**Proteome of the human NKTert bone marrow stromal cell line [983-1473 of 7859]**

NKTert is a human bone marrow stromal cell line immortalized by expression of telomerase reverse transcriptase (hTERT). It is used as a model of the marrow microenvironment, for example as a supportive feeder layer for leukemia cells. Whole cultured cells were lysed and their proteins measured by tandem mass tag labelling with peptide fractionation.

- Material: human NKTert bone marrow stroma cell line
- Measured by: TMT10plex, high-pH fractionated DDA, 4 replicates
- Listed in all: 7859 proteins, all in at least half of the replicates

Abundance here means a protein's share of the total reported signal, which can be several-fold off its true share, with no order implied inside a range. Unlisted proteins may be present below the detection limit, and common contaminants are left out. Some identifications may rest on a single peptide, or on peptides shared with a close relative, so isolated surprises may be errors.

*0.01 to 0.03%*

| gene name | protein name |
| --- | --- |
| AAMP | Angio-associated migratory cell protein |
| ACAA2 | 3-ketoacyl-CoA thiolase, mitochondrial |
| ACACA | Acetyl-CoA carboxylase 1 |
| ACAD9 | Complex I assembly factor ACAD9, mitochondrial |
| ACADVL | Very long-chain specific acyl-CoA dehydrogenase, mitochondrial |
| ACAP2 | Arf-GAP with coiled-coil, ANK repeat and PH domain-containing protein 2 |
| ACSL3 | Fatty acid CoA ligase Acsl3 |
| ACSL4 | Long-chain-fatty-acid--CoA ligase 4 |
| AFDN | Afadin |
| AHSA1 | Activator of 90 kDa heat shock protein ATPase homolog 1 |
| AIMP1 | Aminoacyl tRNA synthase complex-interacting multifunctional protein 1 |
| AK2 | Adenylate kinase 2, mitochondrial |
| AKAP8 | A-kinase anchor protein 8 |
| AKR1A1 | Aldo-keto reductase family 1 member A1 |
| ALCAM | CD166 antigen |
| ALYREF | THO complex subunit 4 |
| AMPD2 | AMP deaminase 2 |
| ANKFY1 | Rabankyrin-5 |
| ANKRD17 | Ankyrin repeat domain-containing protein 17 |
| ANXA4 | Annexin A4 |
| AP1G1 | AP-1 complex subunit gamma-1 |
| AP2M1 | AP-2 complex subunit mu |
| APEH | Acylamino-acid-releasing enzyme |
| APMAP | Adipocyte plasma membrane-associated protein |
| APOL2 | Apolipoprotein L2 |
| APP | Amyloid-beta precursor protein |
| ARFGAP1 | ADP-ribosylation factor GTPase-activating protein 1 |
| ARGLU1 | Arginine and glutamate-rich protein 1 |
| ARHGAP29 | Rho GTPase-activating protein 29 |
| ARHGEF1 | Rho guanine nucleotide exchange factor 1 |
| ARID1A | AT-rich interactive domain-containing protein 1A |
| ARPC1A | Actin-related protein 2/3 complex subunit 1A |
| ARPC4 | Actin-related protein 2/3 complex subunit 4 |
| ASPH | Aspartyl/asparaginyl beta-hydroxylase |
| ATP1B3 | Sodium/potassium-transporting ATPase subunit beta-3 |
| ATP5PD | ATP synthase peripheral stalk subunit d, mitochondrial |
| ATP6V1C1 | V-type proton ATPase subunit C 1 |
| ATP6V1E1 | V-type proton ATPase subunit E 1 |
| ATRX | Transcriptional regulator ATRX |
| BASP1 | Brain acid soluble protein 1 |
| BAZ1A | Bromodomain adjacent to zinc finger domain protein 1A |
| BCAP29 | B-cell receptor-associated protein 29 |
| BOP1 | Ribosome biogenesis protein BOP1 |
| BPNT2 | Golgi-resident adenosine 3',5'-bisphosphate 3'-phosphatase |
| BPTF | Nucleosome-remodeling factor subunit BPTF |
| BROX | BRO1 domain-containing protein BROX |
| BTAF1 | TATA-binding protein-associated factor 172 |
| C19orf53 | Leydig cell tumor 10 kDa protein homolog |
| C1QBP | Complement component 1 Q subcomponent-binding protein, mitochondrial |
| C9orf78 | Splicing factor C9orf78 |
| CAB39 | Calcium-binding protein 39 |
| CACYBP | Calcyclin-binding protein |
| CAPG | Macrophage-capping protein |
| CARM1 | Histone-arginine methyltransferase CARM1 |
| CAT | Catalase |
| CBR1 | Carbonyl reductase [NADPH] 1 |
| CBX3 | Chromobox protein homolog 3 |
| CBX5 | Chromobox protein homolog 5 |
| CC2D1B | Coiled-coil and C2 domain-containing protein 1B |
| CCDC47 | PAT complex subunit CCDC47 |
| CCDC86 | Coiled-coil domain-containing protein 86 |
| CCDC93 | Coiled-coil domain-containing protein 93 |
| CDC27 | Cell division cycle protein 27 homolog |
| CDC73 | Parafibromin |
| CDK13 | Cyclin-dependent kinase 13 |
| CDK2 | Cyclin-dependent kinase 2 |
| CDK4 | Cyclin-dependent kinase 4 |
| CDV3 | Protein CDV3 homolog |
| CEP290 | Centrosomal protein of 290 kDa |
| CFL2 | Cofilin-2 |
| CHCHD3 | MICOS complex subunit |
| CHD3 | Chromodomain-helicase-DNA-binding protein 3 |
| CHERP | Calcium homeostasis endoplasmic reticulum protein |
| CIAPIN1 | Anamorsin |
| CIRBP | Cold-inducible RNA-binding protein |
| CLIP2 | CAP-Gly domain-containing linker protein 2 |
| CLPX | ATP-dependent clpX-like chaperone, mitochondrial |
| CNN2 | Calponin |
| COL12A1 | Collagen alpha-1(XII) chain |
| COL1A2 | Collagen alpha-2(I) chain |
| COLGALT1 | Procollagen galactosyltransferase 1 |
| COPS3 | COP9 signalosome complex subunit 3 |
| CORO1B | Coronin-1B |
| CPD | Carboxypeptidase D |
| CPNE3 | Copine-3 |
| CPSF1 | Cleavage and polyadenylation specificity factor subunit 1 |
| CPSF2 | Cleavage and polyadenylation specificity factor subunit 2 |
| CPSF7 | Cleavage and polyadenylation specificity factor subunit 7 |
| CPT1A | Carnitine O-palmitoyltransferase 1, liver isoform |
| CRYBG1 | Beta/gamma crystallin domain-containing protein 1 |
| CSK | Tyrosine-protein kinase CSK |
| CSNK2A1 | Casein kinase II subunit alpha |
| CSNK2B | Casein kinase II subunit beta |
| CSRP1 | Cysteine and glycine-rich protein 1 |
| CSTF3 | Cleavage stimulation factor subunit 3 |
| CTNNB1 | Catenin beta-1 |
| CTSB | Cathepsin B |
| CTSD | Cathepsin D |
| CTTNBP2NL | CTTNBP2 N-terminal-like protein |
| CUL4A | Cullin-4A |
| CYB5R3 | NADH-cytochrome b5 reductase 3 |
| CYFIP1 | Cytoplasmic FMR1-interacting protein 1 |
| DCTN3 | Dynactin subunit 3 |
| DDX10 | Probable ATP-dependent RNA helicase DDX10 |
| DDX3X | ATP-dependent RNA helicase DDX3X |
| DDX50 | ATP-dependent RNA helicase DDX50 |
| DDX52 | Probable ATP-dependent RNA helicase DDX52 |
| DDX54 | ATP-dependent RNA helicase DDX54 |
| DFFA | DNA fragmentation factor subunit alpha |
| DHFR | Dihydrofolate reductase |
| DHX38 | Pre-mRNA-splicing factor ATP-dependent RNA helicase PRP16 |
| DLD | Dihydrolipoyl dehydrogenase, mitochondrial |
| DLG5 | Disks large homolog 5 |
| DLST | Dihydrolipoyllysine-residue succinyltransferase component of 2-oxoglutarate dehydrogenase complex, mitochondrial |
| DNAJA1 | DnaJ homolog subfamily A member 1 |
| DNAJB11 | DnaJ homolog subfamily B member 11 |
| DNAJC10 | DnaJ homolog subfamily C member 10 |
| DNAJC11 | DnaJ homolog subfamily C member 11 |
| DNAJC8 | DnaJ homolog subfamily C member 8 |
| DOCK1 | Dedicator of cytokinesis protein 1 |
| DOCK10 | Dedicator of cytokinesis protein 10 |
| DOCK5 | Dedicator of cytokinesis protein 5 |
| DPP9 | Dipeptidyl peptidase 9 |
| DRG1 | Developmentally-regulated GTP-binding protein 1 |
| DSTN | Destrin |
| DTYMK | Thymidylate kinase |
| DUT | Deoxyuridine 5'-triphosphate nucleotidohydrolase, mitochondrial |
| DYNC1LI1 | Cytoplasmic dynein 1 light intermediate chain 1 |
| DYNC1LI2 | Cytoplasmic dynein 1 light intermediate chain 2 |
| ECH1 | Delta(3,5)-Delta(2,4)-dienoyl-CoA isomerase, mitochondrial |
| ECHS1 | Enoyl-CoA hydratase, mitochondrial |
| ECI2 | Enoyl-CoA delta isomerase 2, mitochondrial |
| EDC4 | Enhancer of mRNA-decapping protein 4 |
| EFHD2 | EF-hand domain-containing protein D2 |
| EFL1 | Elongation factor-like GTPase 1 |
| EHBP1L1 | EH domain-binding protein 1-like protein 1 |
| EIF3J | Eukaryotic translation initiation factor 3 subunit J |
| EIF3M | Eukaryotic translation initiation factor 3 subunit M |
| EIF6 | Eukaryotic translation initiation factor 6 |
| ELMO2 | Engulfment and cell motility protein 2 |
| EML4 | Echinoderm microtubule-associated protein-like 4 |
| EPG5 | Ectopic P granules protein 5 homolog |
| EPS15L1 | Epidermal growth factor receptor substrate 15-like 1 |
| ERBIN | Erbin |
| ERCC6L | DNA excision repair protein ERCC-6-like |
| ERGIC3 | Endoplasmic reticulum-Golgi intermediate compartment protein 3 |
| ERLIN1 | Erlin-1 |
| ERP29 | Endoplasmic reticulum resident protein 29 |
| ERP44 | Endoplasmic reticulum resident protein 44 |
| ESF1 | ESF1 homolog |
| ETFA | Electron transfer flavoprotein subunit alpha, mitochondrial |
| ETFB | Electron transfer flavoprotein subunit beta |
| EWSR1 | RNA-binding protein EWS |
| EXOC1 | Exocyst complex component 1 |
| EXOC2 | Exocyst complex component 2 |
| EXOC4 | Exocyst complex component 4 |
| EXOC5 | Exocyst complex component 5 |
| FAF2 | FAS-associated factor 2 |
| FAM111B | Serine protease FAM111B |
| FAM114A1 | Protein NOXP20 |
| FAM120A | Constitutive coactivator of PPAR-gamma-like protein 1 |
| FAM50A | Protein FAM50A |
| FARSA | Phenylalanine--tRNA ligase alpha subunit |
| FBN1 | Fibrillin-1 |
| FDPS | Farnesyl pyrophosphate synthase |
| FERMT2 | Fermitin family homolog 2 |
| FILIP1L | Filamin A-interacting protein 1-like |
| FKBP3 | Peptidyl-prolyl cis-trans isomerase FKBP3 |
| FKBP9 | Peptidyl-prolyl cis-trans isomerase FKBP9 |
| FLOT1 | Flotillin-1 |
| FMNL2 | Formin-like protein 2 |
| FOXK1 | Forkhead box protein K1 |
| FXR2 | RNA-binding protein FXR2 |
| FYCO1 | FYVE and coiled-coil domain-containing protein 1 |
| GALNT2 | Polypeptide N-acetylgalactosaminyltransferase 2 |
| GATAD2A | Transcriptional repressor p66-alpha |
| GCDH | Glutaryl-CoA dehydrogenase, mitochondrial |
| GDI2 | Rab GDP dissociation inhibitor beta |
| GIGYF2 | GRB10-interacting GYF protein 2 |
| GIPC1 | PDZ domain-containing protein GIPC1 |
| GLG1 | Golgi apparatus protein 1 |
| GLRX3 | Glutaredoxin-3 |
| GNPAT | Dihydroxyacetone phosphate acyltransferase |
| GOLIM4 | Golgi integral membrane protein 4 |
| GPKOW | G-patch domain and KOW motifs-containing protein |
| GPS1 | COP9 signalosome complex subunit 1 |
| GPX4 | Glutathione peroxidase |
| GSN | Gelsolin |
| GSPT1 | Eukaryotic peptide chain release factor GTP-binding subunit ERF3A |
| GSR | Glutathione reductase, mitochondrial |
| H1-3 | Histone H1.3 |
| HACL1 | 2-hydroxyacyl-CoA lyase 1 |
| HADH | Hydroxyacyl-coenzyme A dehydrogenase, mitochondrial |
| HAT1 | Histone acetyltransferase type B catalytic subunit |
| HDAC1 | Histone deacetylase 1 |
| HEXB | Beta-hexosaminidase subunit beta |
| HGS | Hepatocyte growth factor-regulated tyrosine kinase substrate |
| HK2 | Hexokinase-2 |
| HM13 | Signal peptide peptidase |
| HMGB3 | High mobility group protein B3 |
| HNRNPLL | Heterogeneous nuclear ribonucleoprotein L-like |
| HSD17B12 | Very-long-chain 3-oxoacyl-CoA reductase |
| HSDL2 | Hydroxysteroid dehydrogenase-like protein 2 |
| HSPA13 | Heat shock 70 kDa protein 13 |
| IDH1 | Isocitrate dehydrogenase [NADP] cytoplasmic |
| IDH3A | Isocitrate dehydrogenase [NAD] subunit alpha, mitochondrial |
| IFIT5 | Interferon-induced protein with tetratricopeptide repeats 5 |
| INF2 | Inverted formin-2 |
| IPO4 | Importin-4 |
| ITCH | E3 ubiquitin-protein ligase Itchy homolog |
| ITGA3 | Integrin alpha-3 |
| ITGA6 | Integrin alpha-6 |
| ITSN2 | Intersectin-2 |
| JAK1 | Tyrosine-protein kinase JAK1 |
| KIAA1033 | WASH complex subunit 7 |
| KIFBP | KIF-binding protein |
| KNTC1 | Kinetochore-associated protein 1 |
| KPNA2 | Importin subunit alpha-1 |
| KRI1 | Protein KRI1 homolog |
| KRR1 | KRR1 small subunit processome component homolog |
| KRT18 | Keratin, type I cytoskeletal 18 |
| LACTB | Serine beta-lactamase-like protein LACTB, mitochondrial |
| LAMC1 | Laminin subunit gamma-1 |
| LARP4 | La-related protein 4 |
| LBR | Delta(14)-sterol reductase LBR |
| LIG1 | DNA ligase 1 |
| LIMS1 | LIM and senescent cell antigen-like-containing domain protein 1 |
| LRBA | Lipopolysaccharide-responsive and beige-like anchor protein |
| LRPAP1 | Alpha-2-macroglobulin receptor-associated protein |
| LRRC47 | Leucine-rich repeat-containing protein 47 |
| LRRFIP2 | Leucine-rich repeat flightless-interacting protein 2 |
| LUC7L | Putative RNA-binding protein Luc7-like 1 |
| MAD1L1 | Mitotic spindle assembly checkpoint protein MAD1 |
| MAP2K2 | Dual specificity mitogen-activated protein kinase kinase 2 |
| MAP2K3 | Dual specificity mitogen-activated protein kinase kinase 3 |
| MAP7D1 | MAP7 domain-containing protein 1 |
| MAPRE1 | Microtubule-associated protein RP/EB family member 1 |
| MBNL1 | Muscleblind-like protein 1 |
| MCMBP | Mini-chromosome maintenance complex-binding protein |
| MDN1 | Midasin |
| MICAL3 | [F-actin]-monooxygenase MICAL3 |
| MLEC | Malectin |
| MMP3 | Stromelysin-1 |
| MMS19 | MMS19 nucleotide excision repair protein homolog |
| MON2 | Protein MON2 homolog |
| MOV10 | Helicase MOV-10 |
| MRPL1 | Large ribosomal subunit protein uL1m |
| MRPS5 | Small ribosomal subunit protein uS5m |
| MTCL2 | Microtubule cross-linking factor 2 |
| MYDGF | Myeloid-derived growth factor |
| MYG1 | MYG1 exonuclease |
| MYLK | Myosin light chain kinase, smooth muscle |
| MYO18A | Unconventional myosin-XVIIIa |
| NAA50 | N-alpha-acetyltransferase 50 |
| NACA | Nascent polypeptide-associated complex subunit alpha, muscle-specific form |
| NAP1L1 | Nucleosome assembly protein 1-like 1 |
| NAP1L4 | Nucleosome assembly protein 1-like 4 |
| NCAPH | Condensin complex subunit 2 |
| NCBP2 | Nuclear cap-binding protein subunit 2 |
| NCOA5 | Nuclear receptor coactivator 5 |
| NDUFA10 | NADH dehydrogenase [ubiquinone] 1 alpha subcomplex subunit 10, mitochondrial |
| NDUFA9 | NADH dehydrogenase [ubiquinone] 1 alpha subcomplex subunit 9, mitochondrial |
| NDUFV1 | NADH dehydrogenase (Ubiquinone) flavoprotein 1, 51kDa, isoform CRA_c |
| NDUFV3 | NADH dehydrogenase [ubiquinone] flavoprotein 3, mitochondrial |
| NEFH | Neurofilament heavy polypeptide |
| NEFM | Neurofilament medium polypeptide |
| NEK9 | Serine/threonine-protein kinase Nek9 |
| NFKB2 | Nuclear factor NF-kappa-B p100 subunit |
| NKRF | NF-kappa-B-repressing factor |
| NMD3 | 60S ribosomal export protein NMD3 |
| NOL10 | Nucleolar protein 10 |
| NOP14 | Nucleolar protein 14 |
| NOP53 | Ribosome biogenesis protein NOP53 |
| NSDHL | Sterol-4-alpha-carboxylate 3-dehydrogenase, decarboxylating |
| NSRP1 | Nuclear speckle splicing regulatory protein 1 |
| NT5E | 5'-nucleotidase |
| NUCB1 | Nucleobindin-1 |
| NUDCD1 | NudC domain-containing protein 1 |
| NUF2 | Kinetochore protein Nuf2 |
| NUP133 | Nuclear pore complex protein Nup133 |
| NXF1 | Nuclear RNA export factor 1 |
| OGDH | 2-oxoglutarate dehydrogenase, mitochondrial |
| OGT | UDP-N-acetylglucosamine--peptide N-acetylglucosaminyltransferase 110 kDa subunit |
| OXCT1 | Succinyl-CoA:3-ketoacid coenzyme A transferase 1, mitochondrial |
| P0DN79 | Cystathionine beta-synthase-like protein |
| P4HA1 | Prolyl 4-hydroxylase subunit alpha-1 |
| PACSIN2 | Protein kinase C and casein kinase substrate in neurons protein 2 |
| PAF1 | RNA polymerase II-associated factor 1 homolog |
| PARN | Poly(A)-specific ribonuclease PARN |
| PARP4 | Protein mono-ADP-ribosyltransferase PARP4 |
| PARVA | Alpha-parvin |
| PBRM1 | Protein polybromo-1 |
| PCBP1 | Poly(rC)-binding protein 1 |
| PCM1 | Pericentriolar material 1 protein |
| PCMT1 | Protein-L-isoaspartate O-methyltransferase |
| PDAP1 | 28 kDa heat- and acid-stable phosphoprotein |
| PDHA1 | Pyruvate dehydrogenase E1 component subunit alpha, somatic form, mitochondrial |
| PDLIM1 | PDZ and LIM domain protein 1 |
| PELO | Protein pelota homolog |
| PFKL | ATP-dependent 6-phosphofructokinase, liver type |
| PFKP | ATP-dependent 6-phosphofructokinase, platelet type |
| PHF6 | PHD finger protein 6 |
| PHIP | PH-interacting protein |
| PHLDB2 | Pleckstrin homology-like domain family B member 2 |
| PITPNB | Phosphatidylinositol transfer protein beta isoform |
| PLAA | Phospholipase A-2-activating protein |
| PLOD3 | Multifunctional procollagen lysine hydroxylase and glycosyltransferase LH3 |
| PLRG1 | Pleiotropic regulator 1 |
| PLXNB2 | Plexin-B2 |
| PMPCA | Mitochondrial-processing peptidase subunit alpha |
| PNP | Purine nucleoside phosphorylase |
| POGLUT3 | Protein O-glucosyltransferase 3 |
| POLA1 | DNA polymerase |
| POLD3 | DNA polymerase delta subunit 3 |
| POLR1A | DNA-directed RNA polymerase I subunit RPA1 |
| PPA1 | Inorganic pyrophosphatase |
| PPFIBP1 | Liprin-beta-1 |
| PPID | Peptidyl-prolyl cis-trans isomerase D |
| PPME1 | Protein phosphatase methylesterase 1 |
| PPP1R10 | Serine/threonine-protein phosphatase 1 regulatory subunit 10 |
| PPWD1 | Peptidylprolyl isomerase domain and WD repeat-containing protein 1 |
| PQBP1 | Polyglutamine-binding protein 1 |
| PRDX2 | Peroxiredoxin-2 |
| PRDX3 | Thioredoxin-dependent peroxide reductase, mitochondrial |
| PRDX6 | Peroxiredoxin-6 |
| PREP | Prolyl endopeptidase |
| PRPF31 | U4/U6 small nuclear ribonucleoprotein Prp31 |
| PRRC2A | Protein PRRC2A |
| PSMA2 | Proteasome subunit alpha type |
| PSMB2 | Proteasome subunit beta type-2 |
| PSMD7 | 26S proteasome non-ATPase regulatory subunit 7 |
| PSME2 | Proteasome activator complex subunit 2 |
| PSME3IP1 | PSME3-interacting protein |
| PSPC1 | Paraspeckle component 1 |
| PTGES2 | Prostaglandin E synthase 2 |
| PTPA | Serine/threonine-protein phosphatase 2A activator |
| PUM3 | Pumilio homolog 3 |
| PXN | Paxillin |
| QSOX2 | Sulfhydryl oxidase 2 |
| QTRT1 | Queuine tRNA-ribosyltransferase catalytic subunit 1 |
| RAB10 | Ras-related protein Rab-10 |
| RAB14 | Ras-related protein Rab-14 |
| RAB1A | Ras-related protein Rab-1A |
| RAB1B | Ras-related protein Rab-1B |
| RABEP1 | Rab GTPase-binding effector protein 1 |
| RACGAP1 | Rac GTPase-activating protein 1 |
| RAE1 | mRNA export factor |
| RANBP1 | Ran-specific GTPase-activating protein |
| RBBP7 | Histone-binding protein RBBP7 |
| RBM10 | RNA-binding protein 10 |
| RBM19 | Probable RNA-binding protein 19 |
| RBM22 | Pre-mRNA-splicing factor RBM22 |
| RBM26 | RNA-binding protein 26 |
| RBM28 | RNA-binding protein 28 |
| RCC1 | Regulator of chromosome condensation |
| RCC2 | Protein RCC2 |
| RFC2 | Replication factor C subunit 2 |
| RFC4 | Replication factor C subunit 4 |
| RNMT | mRNA cap guanine-N(7) methyltransferase |
| RNPEP | Aminopeptidase B |
| RNPS1 | RNA-binding protein with serine-rich domain 1 |
| RPF2 | Ribosome production factor 2 homolog |
| RPL23 | Large ribosomal subunit protein uL14 |
| RPL27A | Large ribosomal subunit protein uL15 |
| RPL37 | Ribosomal protein L37 |
| RPN2 | Dolichyl-diphosphooligosaccharide--protein glycosyltransferase subunit 2 |
| RPS12 | Small ribosomal subunit protein eS12 |
| RPS13 | Small ribosomal subunit protein uS15 |
| RPS14 | Small ribosomal subunit protein uS11 |
| RPS20 | Small ribosomal subunit protein uS10 |
| RPS21 | Small ribosomal subunit protein eS21 |
| RPS23 | Small ribosomal subunit protein uS12 |
| RPS28 | Small ribosomal subunit protein eS28 |
| RRP1 | Ribosomal RNA processing protein 1 homolog A |
| RRP1B | Ribosomal RNA processing protein 1 homolog B |
| RUFY1 | RUN and FYVE domain-containing protein 1 |
| S100A13 | Protein S100-A13 |
| SACM1L | Phosphatidylinositol-3-phosphatase SAC1 |
| SAMHD1 | Deoxynucleoside triphosphate triphosphohydrolase SAMHD1 |
| SAP18 | Histone deacetylase complex subunit SAP18 |
| SARS | Serine--tRNA ligase, cytoplasmic |
| SCP2 | Sterol carrier protein 2 |
| SDAD1 | Protein SDA1 homolog |
| SDF4 | 45 kDa calcium-binding protein |
| SEC22B | Vesicle-trafficking protein SEC22b |
| SEC23A | Protein transport protein Sec23A |
| SEC24D | Protein transport protein Sec24D |
| SEC62 | Translocation protein SEC62 |
| SERPINB6 | Serpin B6 |
| SF1 | Splicing factor 1 |
| SFXN3 | Sideroflexin |
| SH2D4A | SH2 domain-containing protein 4A |
| SH3GLB1 | Endophilin-B1 |
| SIN3A | Paired amphipathic helix protein Sin3a |
| SMARCAD1 | SWI/SNF-related matrix-associated actin-dependent regulator of chromatin subfamily A containing DEAD/H box 1 |
| SMG1 | Serine/threonine-protein kinase SMG1 |
| SMNDC1 | Survival of motor neuron-related-splicing factor 30 |
| SMS | Spermine synthase |
| SMU1 | WD40 repeat-containing protein SMU1 |
| SNRPA1 | U2 small nuclear ribonucleoprotein A' |
| SNRPB2 | U2 small nuclear ribonucleoprotein B'' |
| SNX2 | Sorting nexin-2 |
| SOAT1 | Sterol O-acyltransferase 1 |
| SOD2 | Superoxide dismutase |
| SORD | Sorbitol dehydrogenase |
| SPATS2L | SPATS2-like protein |
| SQOR | Sulfide:quinone oxidoreductase, mitochondrial |
| SRP14 | Signal recognition particle 14 kDa protein |
| SRP9 | Signal recognition particle 9 kDa protein |
| SRPRB | Signal recognition particle receptor subunit beta |
| SRSF4 | Serine/arginine-rich splicing factor 4 |
| SRSF5 | Serine/arginine-rich splicing factor 5 |
| SRSF7 | Serine/arginine-rich-splicing factor 7 |
| STOM | Stomatin |
| STT3A | Dolichyl-diphosphooligosaccharide--protein glycosyltransferase subunit STT3A |
| STT3B | Dolichyl-diphosphooligosaccharide--protein glycosyltransferase subunit STT3B |
| STUB1 | E3 ubiquitin-protein ligase CHIP |
| STXBP1 | Syntaxin-binding protein 1 |
| SYMPK | Symplekin |
| TASOR | Protein TASOR |
| TATDN1 | Putative deoxyribonuclease TATDN1 |
| TBC1D15 | TBC1 domain family member 15 |
| TBCA | Tubulin-specific chaperone A |
| TBCB | Tubulin-folding cofactor B |
| TBL3 | Transducin beta-like protein 3 |
| TBRG4 | FAST kinase domain-containing protein 4 |
| TCEA1 | Transcription elongation factor A protein 1 |
| TCEB2 | Transcription elongation factor B (SIII), polypeptide 2 (18kDa, elongin B), isoform CRA_b |
| TECR | Very-long-chain enoyl-CoA reductase |
| TEX10 | Testis-expressed protein 10 |
| TFG | Protein TFG |
| TFIP11 | Tuftelin-interacting protein 11 |
| TIPRL | TIP41-like protein |
| TLN2 | Talin-2 |
| TM9SF4 | Transmembrane 9 superfamily member |
| TMED2 | Transmembrane emp24 domain-containing protein 2 |
| TMOD3 | Tropomodulin-3 |
| TMSB10 | Thymosin beta-10 |
| TMTC3 | Protein O-mannosyl-transferase TMTC3 |
| TNC | Tenascin |
| TNPO1 | Transportin-1 |
| TPP2 | Tripeptidyl-peptidase 2 |
| TRIOBP | TRIO and F-actin-binding protein |
| TRMT1 | tRNA (guanine(26)-N(2))-dimethyltransferase |
| TRMT6 | tRNA (adenine(58)-N(1))-methyltransferase non-catalytic subunit TRM6 |
| TSFM | Elongation factor Ts, mitochondrial |
| TSR1 | Pre-rRNA-processing protein TSR1 homolog |
| TTC1 | Tetratricopeptide repeat protein 1 |
| TUBB | Tubulin beta chain |
| UBE2O | (E3-independent) E2 ubiquitin-conjugating enzyme |
| UBLCP1 | Ubiquitin-like domain-containing CTD phosphatase 1 |
| UBR5 | E3 ubiquitin-protein ligase UBR5 |
| UBXN4 | UBX domain-containing protein 4 |
| UBXN7 | UBX domain-containing protein 7 |
| UFL1 | E3 UFM1-protein ligase 1 |
| UMPS | Uridine 5'-monophosphate synthase |
| UQCRC1 | Cytochrome b-c1 complex subunit 1, mitochondrial |
| USP10 | Ubiquitin carboxyl-terminal hydrolase 10 |
| USP15 | Ubiquitin carboxyl-terminal hydrolase 15 |
| USP39 | U4/U6.U5 tri-snRNP-associated protein 2 |
| USP8 | Ubiquitin carboxyl-terminal hydrolase 8 |
| USP9X | Ubiquitin carboxyl-terminal hydrolase 9X |
| UTP15 | U3 small nucleolar RNA-associated protein 15 homolog |
| UTP25 | U3 small nucleolar RNA-associated protein 25 homolog |
| UTP6 | U3 small nucleolar RNA-associated protein 6 homolog |
| VASP | Vasodilator-stimulated phosphoprotein |
| VPS29 | Vacuolar protein sorting-associated protein 29 |
| VPS53 | Vacuolar protein sorting-associated protein 53 homolog |
| WASHC5 | WASH complex subunit 5 |
| WDR11 | WD repeat-containing protein 11 |
| WDR3 | WD repeat-containing protein 3 |
| WDR36 | WD repeat-containing protein 36 |
| WDR44 | WD repeat-containing protein 44 |
| WDR5 | WD repeat-containing protein 5 |
| WDR82 | WD repeat-containing protein 82 |
| XAB2 | Pre-mRNA-splicing factor SYF1 |
| XPNPEP1 | Xaa-Pro aminopeptidase 1 |
| XPO5 | Exportin-5 |
| XRN1 | 5'-3' exoribonuclease 1 |
| YBX1 | Y-box-binding protein 1 |
| YKT6 | Synaptobrevin homolog YKT6 |
| YTHDC1 | YTH domain-containing protein 1 |
| YTHDC2 | 3'-5' RNA helicase YTHDC2 |
| YWHAB | 14-3-3 protein beta/alpha |
| YWHAG | 14-3-3 protein gamma |
| ZC3H11A | Zinc finger CCCH domain-containing protein 11A |
| ZC3H14 | Zinc finger CCCH domain-containing protein 14 |
| ZC3H18 | Zinc finger CCCH domain-containing protein 18 |
| ZCCHC8 | Zinc finger CCHC domain-containing protein 8 |
| ZRANB2 | Zinc finger Ran-binding domain-containing protein 2 |
| ZW10 | Centromere/kinetochore protein zw10 homolog |